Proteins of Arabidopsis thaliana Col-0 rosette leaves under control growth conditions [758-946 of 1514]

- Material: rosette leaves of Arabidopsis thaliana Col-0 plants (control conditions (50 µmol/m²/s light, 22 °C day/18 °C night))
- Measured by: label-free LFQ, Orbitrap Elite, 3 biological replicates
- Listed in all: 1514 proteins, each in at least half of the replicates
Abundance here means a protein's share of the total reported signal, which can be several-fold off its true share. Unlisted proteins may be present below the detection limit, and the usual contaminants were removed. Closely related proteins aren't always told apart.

gene_or_accession,description,share (ppm)
PSAF,"Photosystem I reaction center subunit III, chloroplastic",88
SUR1,S-alkyl-thiohydroximate lyase SUR1,88
GLX2-2,Hydroxyacylglutathione hydrolase cytoplasmic,88
AT3G12050,Aha1 domain-containing protein,88
SDH1-1,"Succinate dehydrogenase [ubiquinone] flavoprotein subunit 1, mitochondrial",88
At2g42690,Phospholipase A1-IIdelta,88
FTRA2,"Ferredoxin-thioredoxin reductase subunit A2, chloroplastic",88
AT5G14260,Rubisco methyltransferase family protein,87
CYTC-1,Cytochrome c-1,87
SBE2.2,"1,4-alpha-glucan-branching enzyme 2-2, chloroplastic/amyloplastic",87
NTF2B,Nuclear transport factor 2B,87
GUN4,"Tetrapyrrole-binding protein, chloroplastic",87
IPS1/IPS3,Inositol-3-phosphate synthase isozyme 1,87
GLO2,Glycolate oxidase 2,87
IDH5,"Isocitrate dehydrogenase [NAD] catalytic subunit 5, mitochondrial",87
At1g27090,glycine-rich protein,87
TUBB6,Tubulin beta-6 chain,87
PKP2,Plastidial pyruvate kinase 2,86
PFP-BETA1,Pyrophosphate--fructose 6-phosphate 1-phosphotransferase subunit beta 1,86
RPS9B,Small ribosomal subunit protein uS4z,86
At1g49750,Leucine-rich repeat (LRR) family protein,86
AT2G36410,Family of unknown function (DUF662),86
SKL1,"Probable inactive shikimate kinase like 1, chloroplastic",86
At3g04600,"Tryptophan--tRNA ligase, cytoplasmic",86
SDH2-1/SDH2-2,"Succinate dehydrogenase [ubiquinone] iron-sulfur subunit 1, mitochondrial",86
PDH-E1 ALPHA,"Pyruvate dehydrogenase E1 component subunit alpha-3, chloroplastic",85
MES3,Methylesterase 3,85
At4g25900,Galactose mutarotase-like superfamily protein,85
ARF1,ADP-ribosylation factor 1,85
AMI1,Amidase 1,85
KDSA1,2-dehydro-3-deoxyphosphooctonate aldolase 1,85
KIN14A,Kinesin-like protein KIN-14A,85
At1g08110,Lactoylglutathione lyase,85
MAP65-1,65-kDa microtubule-associated protein 1,84
ndhO,"NAD(P)H-quinone oxidoreductase subunit O, chloroplastic",84
AT1G18070,Translation elongation factor EF1A/initiation factor IF2gamma family protein,84
CAO,"Signal recognition particle 43 kDa protein, chloroplastic",83
AT3G44620,protein tyrosine phosphatases,83
AT4G20760.1,NAD(P)-binding Rossmann-fold superfamily protein,83
atpF,"ATP synthase subunit b, chloroplastic",83
UGD2,UDP-glucose 6-dehydrogenase 2,83
MPA1,Puromycin-sensitive aminopeptidase,83
At1g24360,"3-oxoacyl-[acyl-carrier-protein] reductase, chloroplastic",83
At5g24490,"30S ribosomal protein, putative",83
PMDH1,"Malate dehydrogenase 1, peroxisomal",83
VHA-D,V-type proton ATPase subunit D,82
At3g61260,Uncharacterized protein At3g61260,82
AT1G15140.1,FAD/NAD(P)-binding oxidoreductase,82
At1g50450,Saccharopine dehydrogenase,82
FLA1,Fasciclin-like arabinogalactan protein 1,82
BGLU44/BGLU43,Beta-glucosidase 44,81
APK1,"Adenylyl-sulfate kinase 1, chloroplastic",81
NLP3,"Omega-amidase, chloroplastic",81
At5g53140,Probable protein phosphatase 2C 76,81
ACCT2,Acetyl-CoA acetyltransferase 2,81
RPN12A,26S proteasome non-ATPase regulatory subunit 8 homolog A,80
At2g36145,unknown protein,80
VPS32.2,Vacuolar protein sorting-associated protein 32 homolog 2,80
AT5G11200,DEAD/DEAH box RNA helicase family protein,80
BG2,"Glucan endo-1,3-beta-glucosidase, acidic isoform",80
AGAL1,Alpha-galactosidase 1,80
At3g21360,Clavaminate synthase-like protein At3g21360,80
At5g37475,Translation initiation factor eIF3 subunit,79
AXS1,UDP-D-apiose/UDP-D-xylose synthase 1,79
VDAC3,Mitochondrial outer membrane protein porin 3,79
PHOT1,Phototropin-1,79
RACK1C,Small ribosomal subunit protein RACK1x,79
RPS2C,Small ribosomal subunit protein uS5x,79
HCF101,"Fe-S cluster assembly factor HCF101, chloroplastic",79
At4g09670,Uncharacterized oxidoreductase At4g09670,79
DAPB1/DAPB2,"4-hydroxy-tetrahydrodipicolinate reductase 1, chloroplastic",79
At2g20760,Clathrin light chain 1,78
PHB3/PHB4,"Prohibitin-3, mitochondrial",78
ALATS,Alanine--tRNA ligase,77
At5g52960,unknown protein,77
ORP3C,Oxysterol-binding protein-related protein 3C,77
ALDH10A8,"Aminoaldehyde dehydrogenase ALDH10A8, chloroplastic",77
DHS2,"Phospho-2-dehydro-3-deoxyheptonate aldolase 2, chloroplastic",77
GATC,"Glutamyl-tRNA(Gln) amidotransferase subunit C, chloroplastic/mitochondrial",76
GRXS17,Monothiol glutaredoxin-S17,76
PAF1/PAF2,Proteasome subunit alpha type-1-A,76
AT4G19880,Glutathione S-transferase family protein,76
UVR8,Ultraviolet-B receptor UVR8,76
At5g48790,Domain of unknown function (DUF1995),75
GSTF6/GSTF7,Glutathione S-transferase F6,75
GRXS15,"Monothiol glutaredoxin-S15, mitochondrial",75
RH3,"DEAD-box ATP-dependent RNA helicase 3, chloroplastic",75
BGAL8,Beta-galactosidase 8,75
FLA8,Fasciclin-like arabinogalactan protein 8,75
PRP19B,Pre-mRNA-processing factor 19 homolog 2,74
At3g17940,Galactose mutarotase-like superfamily protein,74
SBP1,Selenium-binding protein 1,73
GLY3,"Persulfide dioxygenase ETHE1 homolog, mitochondrial",73
GER3,Germin-like protein subfamily 3 member 3,72
At3g53970,Probable proteasome inhibitor,72
VHA-C,V-type proton ATPase subunit C,72
AIM1,Peroxisomal fatty acid beta-oxidation multifunctional protein AIM1,72
PAG1,Proteasome subunit alpha type-3,72
At5g47030,"ATP synthase subunit delta', mitochondrial",71
CCT1,T-complex protein 1 subunit alpha,71
PNSL2,"Photosynthetic NDH subunit of lumenal location 2, chloroplastic",71
SVR3,"Putative elongation factor TypA-like SVR3, chloroplastic",71
AT3G11400,eukaryotic translation initiation factor 3G1,71
At4g17560,Large ribosomal subunit protein bL19cz,71
AT1G78150,unknown protein,71
SAM2,S-adenosylmethionine synthase 2,70
SBT3.13,Subtilisin-like protease SBT3.13,70
At2g37500,"Arginine biosynthesis bifunctional protein ArgJ, chloroplastic",70
At1g31160,HISTIDINE TRIAD NUCLEOTIDE-BINDING 2,70
DHQS,"3-dehydroquinate synthase, chloroplastic",69
At3g51890,Clathrin light chain 3,69
AT5G53620,unknown protein,69
RPN3A,26S proteasome non-ATPase regulatory subunit 3 homolog A,69
RPN11,26S proteasome non-ATPase regulatory subunit 14 homolog,69
UPP,"Uracil phosphoribosyltransferase, chloroplastic",69
CML12,Calmodulin-like protein 12,69
NIT3,Nitrilase 3,69
At5g16450,Putative 4-hydroxy-4-methyl-2-oxoglutarate aldolase 2,68
HISN1B,"ATP phosphoribosyltransferase 2, chloroplastic",68
SGT1A,Protein SGT1 homolog A,68
CLPP3,"ATP-dependent Clp protease proteolytic subunit 3, chloroplastic",67
AT1G11930,"Predicted pyridoxal phosphate-dependent enzyme, YBL036C type",67
At4g27700,"Rhodanese-like domain-containing protein 14, chloroplastic",67
IMPA2,Importin subunit alpha-2,67
RPL38A,Large ribosomal subunit protein eL38z/eL38y,67
At3g53560,Tetratricopeptide repeat (TPR)-like superfamily protein,67
At1g26550,FKBP-like peptidyl-prolyl cis-trans isomerase family protein,67
At3g57050,"Cystathionine beta-lyase, chloroplastic",67
ALDH6B2,"Methylmalonate-semialdehyde dehydrogenase [acylating], mitochondrial",67
ACR12,ACT domain-containing protein ACR12,66
RPL10AA/RPL10AB/RPL10AC,Large ribosomal subunit protein uL1z,66
At1g78820,EP1-like glycoprotein 1,66
At3g49470,Nascent polypeptide-associated complex subunit alpha-like protein 2,66
SCPL34,Serine carboxypeptidase-like 34,66
RPL10,Large ribosomal subunit protein uL10c,66
At5g43830,Aluminium induced protein with YGL and LRDR motifs,66
UMK3,UMP-CMP kinase 3,66
NMT2,Phosphoethanolamine N-methyltransferase 2,66
At4g11175,"Translation initiation factor IF-1, chloroplastic",65
PCS1,Glutathione gamma-glutamylcysteinyltransferase 1,65
BCAT4,Methionine aminotransferase BCAT4,65
At1g24050,"RNA-processing, Lsm domain",65
EIF4G,Eukaryotic translation initiation factor 4G,65
BIP2,Heat shock 70 kDa protein BIP2,65
CRK9/CRK8,Putative cysteine-rich receptor-like protein kinase 9,64
At1g54220,"Dihydrolipoyllysine-residue acetyltransferase component 3 of pyruvate dehydrogenase complex, mitochondrial",64
GDI1,Guanosine nucleotide diphosphate dissociation inhibitor 1,64
PDIL1-4,Protein disulfide isomerase-like 1-4,64
LYSA2/LYSA1,"Diaminopimelate decarboxylase 2, chloroplastic",64
XYLA,Xylose isomerase,64
FREE1,Protein FREE1,63
CML14,Probable calcium-binding protein CML14,63
AT5G44020.1,"HAD superfamily, subfamily IIIB acid phosphatase",63
OPR3,12-oxophytodienoate reductase 3,63
TOL1,TOM1-like protein 1,63
NUDT26,"Nudix hydrolase 26, chloroplastic",62
DEGP2,"Protease Do-like 2, chloroplastic",62
PP2AA1,Serine/threonine-protein phosphatase 2A 65 kDa regulatory subunit A alpha isoform,62
CBR2,NADH-cytochrome b5 reductase-like protein,62
At5g65840,Thioredoxin superfamily protein,62
GATA,"Glutamyl-tRNA(Gln) amidotransferase subunit A, chloroplastic/mitochondrial",62
TWN2,"Valine--tRNA ligase, mitochondrial 1",62
At2g45300,"3-phosphoshikimate 1-carboxyvinyltransferase, chloroplastic",62
DVR,"Divinyl chlorophyllide a 8-vinyl-reductase, chloroplastic",62
THRRS,"Threonine--tRNA ligase, mitochondrial 1",62
AT5G17530,phosphoglucosamine mutase family protein,61
At4g33500,Probable protein phosphatase 2C 62,61
PIFI,"Protein POST-ILLUMINATION CHLOROPHYLL FLUORESCENCE INCREASE, chloroplastic",61
AT2G26210,Ankyrin repeat family protein,61
AGD9,Probable ADP-ribosylation factor GTPase-activating protein AGD9,61
AT3G11780,MD-2-related lipid recognition domain-containing protein / ML domain-containing protein,61
VLN2,Villin-2,61
HSK,Homoserine kinase,61
PBB1,Proteasome subunit beta type-7-A,60
At4g18930,Cyclic phosphodiesterase,60
AT1G21630,Calcium-binding EF hand family protein,60
AT4G28706,pfkB-like carbohydrate kinase family protein,60
At2g39080,NAD(P)-binding Rossmann-fold superfamily protein,59
AT1G69510,cAMP-regulated phosphoprotein 19-related protein,59
At5g47840,"Adenylate kinase 2, chloroplastic",59
At1g62640,"Beta-ketoacyl-[acyl-carrier-protein] synthase III, chloroplastic",59
TS1,"Threonine synthase 1, chloroplastic",59
AT1G12230,Aldolase superfamily protein,59
OVA6,"Proline--tRNA ligase, chloroplastic/mitochondrial",58
LESV,"Protein LIKE EARLY STARVATION, chloroplastic",58
DRP1A,Phragmoplastin DRP1A,58
WLIM1,LIM domain-containing protein WLIM1,58
AT2G34040,Apoptosis inhibitory protein 5 (API5),58
AT3G08030,"Protein of unknown function, DUF642",57